== Acot1 – Acyl-coenzyme A thioesterase 1, Rattus norvegicus ==

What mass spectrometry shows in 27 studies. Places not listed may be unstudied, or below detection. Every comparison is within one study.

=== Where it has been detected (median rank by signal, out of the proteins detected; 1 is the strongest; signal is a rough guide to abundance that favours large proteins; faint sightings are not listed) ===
kidney; #400 of 4000 (6 studies, 320 to 600)
cardiomyocytes; #1000 of 5500 (1 study)
urine; #630 of 1900 (1 study)
skeletal muscle; #870 of 3400 (1 study)
kidney tubules; #1400 of 5900 (1 study)
liver; #920 of 2300 (4 studies, 540 to 1600)
oligodendrocyte precursor cells; #1100 of 3400 (1 study)
testis; #1100 of 3000 (4 studies, 970 to 1200)
primary hepatocytes; #1000 of 2200 (1 study)
bone marrow mesenchymal stromal cells; #1900 of 7300 (1 study)
heart ventricle; #1300 of 2100 (1 study)
neurointermediate lobe of pituitary; #2600 of 7400 (2 studies, 1200 to 3900)
brain; #1800 of 3200 (3 studies, 1500 to 1800)
cortical neurons; #2100 of 4700 (1 study)
trigeminal ganglion; #2300 of 4800 (1 study)
cerebellar white matter; #2500 of 4900 (1 study)
glomerulus; #2900 of 6200 (1 study)
lung; #3400 of 7600 (2 studies, 1500 to 5300)
lateral septum; #2500 of 3800 (1 study)
right ventricle; #3100 of 5300 (1 study)
Sertoli cells; #2900 of 4400 (1 study)
left ventricle; #3200 of 5400 (1 study)
cerebellum molecular layer; #3300 of 5100 (1 study)
hippocampus; #4300 of 8500 (2 studies, 4200 to 4400)

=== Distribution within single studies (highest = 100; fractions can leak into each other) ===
kidney 100, testis 29, brain 2
kidney 100, skeletal muscle 22, testis 19, lung 11
kidney 100, liver 45, testis 25, brain 19

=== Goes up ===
right brain hemisphere of postnatal day 7 Wistar rat pups | hypoxia-ischemia with placebo vs sham surgery | 1.8x (n=12)
liver of rats | ZSF1 obese HFpEF vs WKY control | 2.2x (n=5)
primary rat hepatocytes in culture | 2 µM tebufenpyrad (24 h) vs DMSO solvent control | 2.1x (n=3)

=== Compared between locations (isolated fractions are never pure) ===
Rattus norvegicus | brain vs liver | 2.5x lower (n=3)
Rattus norvegicus | kidney vs liver | 2x higher (n=3)
Rattus norvegicus | tubules vs glomeruli, after ex vivo perifusion | 3.9x higher (n=3)
heart tissue of rats | left atrium vs left ventricle | 3.7x lower (n=3)
Rattus norvegicus | lung vs kidney | 10x lower (n=4)
Rattus norvegicus | leg muscle vs kidney | 4.2x lower (n=4)
Rattus norvegicus | testis vs liver, both fresh frozen | quantified only in testis frozen (n=4)
Rattus norvegicus | testis vs kidney | 5.1x lower (n=4)
Rattus norvegicus | testis vs liver | 1.7x lower (n=3)